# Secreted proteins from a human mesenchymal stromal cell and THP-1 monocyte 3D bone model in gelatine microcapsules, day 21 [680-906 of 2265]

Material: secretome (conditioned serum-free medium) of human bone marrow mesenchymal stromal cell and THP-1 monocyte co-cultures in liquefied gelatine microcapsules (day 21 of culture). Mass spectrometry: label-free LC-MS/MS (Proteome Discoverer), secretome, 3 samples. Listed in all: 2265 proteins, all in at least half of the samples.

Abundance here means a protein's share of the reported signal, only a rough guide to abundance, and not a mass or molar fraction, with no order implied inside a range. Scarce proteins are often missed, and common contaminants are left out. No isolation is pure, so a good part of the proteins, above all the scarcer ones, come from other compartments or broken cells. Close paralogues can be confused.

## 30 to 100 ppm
gene name	protein name
ACIN1	Apoptotic chromatin condensation inducer in the nucleus
ADH5	Alcohol dehydrogenase class-3
AIF1	Allograft inflammatory factor 1
AK1	Adenylate kinase isoenzyme 1
ALAD	Delta-aminolevulinic acid dehydratase
ALDH2	Aldehyde dehydrogenase, mitochondrial
ANXA11	Annexin A11
AP2A1	AP-2 complex subunit alpha-1
AP2M1	AP-2 complex subunit mu
API5	Apoptosis inhibitor 5
ARGLU1	Arginine and glutamate-rich protein 1
ARPC3	Actin-related protein 2/3 complex subunit 3
ARSB	Arylsulfatase B
B4GALT1	Beta-1,4-galactosyltransferase 1
BIN2	Bridging integrator 2
BLVRA	Biliverdin reductase A
BST1	ADP-ribosyl cyclase/cyclic ADP-ribose hydrolase 2
CAD	Multifunctional protein CAD
CAPNS1	Calpain small subunit 1
CARS1	Cysteine--tRNA ligase, cytoplasmic
CBX1	Chromobox protein homolog 1
CD248	Endosialin
CD82	CD82 antigen
CD99	CD99 antigen
CDH11	Cadherin-11
CDH2	Cadherin-2
COL4A1	Collagen alpha-1(IV) chain
COLGALT1	Procollagen galactosyltransferase 1
COPE	Coatomer subunit epsilon
CPNE1	Copine-1
CPPED1	Serine/threonine-protein phosphatase CPPED1
CRIP1	Cysteine-rich protein 1
CRKL	Crk-like protein
CTSA	Lysosomal protective protein
CTSH	Pro-cathepsin H
CXCL12	Stromal cell-derived factor 1
CZIB	CXXC motif containing zinc binding protein
DDX42	ATP-dependent RNA helicase DDX42
DEK	Protein DEK
DKK3	Dickkopf-related protein 3
DNAJC9	DnaJ homolog subfamily C member 9
DPYSL3	Dihydropyrimidinase-related protein 3
DSP	Desmoplakin
DYNC1I2	Cytoplasmic dynein 1 intermediate chain 2
ECHDC1	Ethylmalonyl-CoA decarboxylase
EIF2S3	Eukaryotic translation initiation factor 2 subunit 3
EIF3C	Eukaryotic translation initiation factor 3 subunit C
EIF3H	Eukaryotic translation initiation factor 3 subunit H
EIF3I	Eukaryotic translation initiation factor 3 subunit I
EIF3L	Eukaryotic translation initiation factor 3 subunit L
EIF4A1	Eukaryotic initiation factor 4A-I
EIF4H	Eukaryotic translation initiation factor 4H
EIF5B	Eukaryotic translation initiation factor 5B
ELAVL1	ELAV-like protein 1
ENO2	Gamma-enolase
ENO3	Beta-enolase
ENOPH1	Enolase-phosphatase E1
ENSEMBL:ENSBTAP00000024466	(Bos taurus) 44 kDa protein
ENSEMBL:ENSBTAP00000031900	(Bos taurus) 121 kDa protein
ESD	S-formylglutathione hydrolase
ESYT1	Extended synaptotagmin-1
FAF1	FAS-associated factor 1
FAM107B	Protein FAM107B
FERMT3	Fermitin family homolog 3
FHL2	Four and a half LIM domains protein 2
FKBP2	Peptidyl-prolyl cis-trans isomerase FKBP2
FKBP4	Peptidyl-prolyl cis-trans isomerase FKBP4
FKBP9	Peptidyl-prolyl cis-trans isomerase FKBP9
FUCA2	Plasma alpha-L-fucosidase
G3BP1	Ras GTPase-activating protein-binding protein 1
GALNT5	Polypeptide N-acetylgalactosaminyltransferase 5
GBA1	Lysosomal acid glucosylceramidase
GDI1	Rab GDP dissociation inhibitor alpha
GFUS	GDP-L-fucose synthase
GLUL	Glutamine synthetase
GNB1	Guanine nucleotide-binding protein G(I)/G(S)/G(T) subunit beta-1
GNB2	Guanine nucleotide-binding protein G(I)/G(S)/G(T) subunit beta-2
GPC4	Glypican-4
GPC6	Glypican-6
GYG1	Glycogenin-1
H2AZ1	Histone H2A.Z
HABP2	Factor VII-activating protease
HLA-C	HLA class I histocompatibility antigen, C alpha chain
HMBS	Porphobilinogen deaminase
HMGB1	High mobility group protein B1
HMGN5	High mobility group nucleosome-binding domain-containing protein 5
HNRNPDL	Heterogeneous nuclear ribonucleoprotein D-like
HNRNPF	Heterogeneous nuclear ribonucleoprotein F
HNRNPM	Heterogeneous nuclear ribonucleoprotein M
HSD17B4	Peroxisomal multifunctional enzyme type 2
IDH2	Isocitrate dehydrogenase [NADP], mitochondrial
IFITM3	Interferon-induced transmembrane protein 3
IGF2R	Cation-independent mannose-6-phosphate receptor
IGFBP2	Insulin-like growth factor-binding protein 2
IGFBP6	Insulin-like growth factor-binding protein 6
IPO5	Importin-5
IST1	IST1 homolog
LECT2	Leukocyte cell-derived chemotaxin-2
LRP1	Prolow-density lipoprotein receptor-related protein 1
MAGOH	Protein mago nashi homolog
MAGOHB	Protein mago nashi homolog 2
MAN2B1	Lysosomal alpha-mannosidase
MAP1B	Microtubule-associated protein 1B
MAT2B	Methionine adenosyltransferase 2 subunit beta
MATR3	Matrin-3
MCM6	DNA replication licensing factor MCM6
MMP9	Matrix metalloproteinase-9
MNDA	Myeloid cell nuclear differentiation antigen
MYL9	Myosin regulatory light polypeptide 9
MYOF	Myoferlin
NACA	Nascent polypeptide-associated complex subunit alpha, muscle-specific form
NAP1L4	Nucleosome assembly protein 1-like 4
NAPRT	Nicotinate phosphoribosyltransferase
NARS1	Asparagine--tRNA ligase, cytoplasmic
NCAM2	Neural cell adhesion molecule 2
NIBAN2	Protein Niban 2
NLN	Neurolysin, mitochondrial
NMI	N-myc-interactor
NONO	Non-POU domain-containing octamer-binding protein
NRP1	Neuropilin-1
NT5E	5'-nucleotidase
PABPC4	Polyadenylate-binding protein 4
PAFAH1B1	Platelet-activating factor acetylhydrolase IB subunit beta
PDLIM5	PDZ and LIM domain protein 5
PECAM1	Platelet endothelial cell adhesion molecule
PGLS	6-phosphogluconolactonase
PGP	Glycerol-3-phosphate phosphatase
PHGDH	D-3-phosphoglycerate dehydrogenase
PICALM	Phosphatidylinositol-binding clathrin assembly protein
PPIC	Peptidyl-prolyl cis-trans isomerase C
PPP1CA	Serine/threonine-protein phosphatase PP1-alpha catalytic subunit
PPP1CB	Serine/threonine-protein phosphatase PP1-beta catalytic subunit
PPP2CB	Serine/threonine-protein phosphatase 2A catalytic subunit beta isoform
PPP2R1A	Serine/threonine-protein phosphatase 2A 65 kDa regulatory subunit A alpha isoform
PPP3CA	Protein phosphatase 3 catalytic subunit alpha
PRDX3	Thioredoxin-dependent peroxide reductase, mitochondrial
PRPF19	Pre-mRNA-processing factor 19
PSIP1	PC4 and SFRS1-interacting protein
PSMB5	Proteasome subunit beta type-5
PTGES3	Prostaglandin E synthase 3
PTGR1	Prostaglandin reductase 1
PTPA	Serine/threonine-protein phosphatase 2A activator
PTPN11	Tyrosine-protein phosphatase non-receptor type 11
PTPN6	Tyrosine-protein phosphatase non-receptor type 6
PTPRF	Receptor-type tyrosine-protein phosphatase F
QARS1	Glutamine--tRNA ligase
RALY	RNA-binding protein Raly
RANBP2	E3 SUMO-protein ligase RanBP2
RAP1B	Ras-related protein Rap-1b
RARS1	Arginine--tRNA ligase, cytoplasmic
RECQL	ATP-dependent DNA helicase Q1
REXO2	Oligoribonuclease, mitochondrial
RNASE2	Non-secretory ribonuclease
RO60	RNA-binding protein RO60
RPL15	Large ribosomal subunit protein eL15
RPL19	Large ribosomal subunit protein eL19
RPL24	Large ribosomal subunit protein eL24
RPL7	Large ribosomal subunit protein uL30
RPL8	Large ribosomal subunit protein uL2
RPS10	Small ribosomal subunit protein eS10
RPS11	Small ribosomal subunit protein uS17
RPS14	Small ribosomal subunit protein uS11
RPS2	Small ribosomal subunit protein uS5
SAE1	SUMO-activating enzyme subunit 1
SDCBP	Syntenin-1
SEC13	Protein SEC13 homolog
SEC23B	Protein transport protein Sec23B
SEC31A	Protein transport protein Sec31A
SEPTIN2	Septin-2
SERPINA10	(Bos taurus) hypothetical protein
SERPINB8	Serpin B8
SF1	Splicing factor 1
SF3A2	Splicing factor 3A subunit 2
SF3B2	Splicing factor 3B subunit 2
SH3BGRL	Adapter SH3BGRL
SIRPA	Tyrosine-protein phosphatase non-receptor type substrate 1
SLC16A3	Monocarboxylate transporter 4
SLC2A1	Solute carrier family 2, facilitated glucose transporter member 1
SLC2A5	Solute carrier family 2, facilitated glucose transporter member 5
SLPI	Antileukoproteinase
SMAP2	Stromal membrane-associated protein 2
SMARCC2	SWI/SNF complex subunit SMARCC2
SNRPB	Small nuclear ribonucleoprotein-associated proteins B and B'
SNRPB2	U2 small nuclear ribonucleoprotein B''
SNRPF	Small nuclear ribonucleoprotein F
SPAG9	C-Jun-amino-terminal kinase-interacting protein 4
SPP1	Osteopontin
SRM	Spermidine synthase
SRP14	Signal recognition particle 14 kDa protein
SRP9	Signal recognition particle 9 kDa protein
SRSF2	Serine/arginine-rich splicing factor 2
SRSF6	Serine/arginine-rich splicing factor 6
SSBP1	Single-stranded DNA-binding protein, mitochondrial
SSRP1	FACT complex subunit SSRP1
STAG2	Cohesin subunit SA-2
SUGT1	Protein SGT1 homolog
SUMO1	Small ubiquitin-related modifier 1
SUMO2	Small ubiquitin-related modifier 2
TARS1	Threonine--tRNA ligase 1, cytoplasmic
TBL1XR1	F-box-like/WD repeat-containing protein TBL1XR1
TCEA1	Transcription elongation factor A protein 1
TCOF1	Treacle protein
TES	Testin
THBS4	Thrombospondin-4
TNFRSF11B	Tumor necrosis factor receptor superfamily member 11B
TOP1	DNA topoisomerase 1
TOR1AIP1	Torsin-1A-interacting protein 1
TPP1	Tripeptidyl-peptidase 1
TPP2	Tripeptidyl-peptidase 2
TSN	Translin
TSNAX	Translin-associated protein X
TTN	Titin
TUBA4A	Tubulin alpha-4A chain
TXNDC17	Thioredoxin domain-containing protein 17
UBE2I	SUMO-conjugating enzyme UBC9
UBE2N	Ubiquitin-conjugating enzyme E2 N
UGGT1	UDP-glucose:glycoprotein glucosyltransferase 1
UQCRH	Cytochrome b-c1 complex subunit 6, mitochondrial
USO1	General vesicular transport factor p115
VASN	Vasorin
VDAC1	Non-selective voltage-gated ion channel VDAC1
VPS26A	Vacuolar protein sorting-associated protein 26A
VPS35	Vacuolar protein sorting-associated protein 35
VTA1	Vacuolar protein sorting-associated protein VTA1 homolog
XPNPEP1	Xaa-Pro aminopeptidase 1
YTHDF2	YTH domain-containing family protein 2
ZYX	Zyxin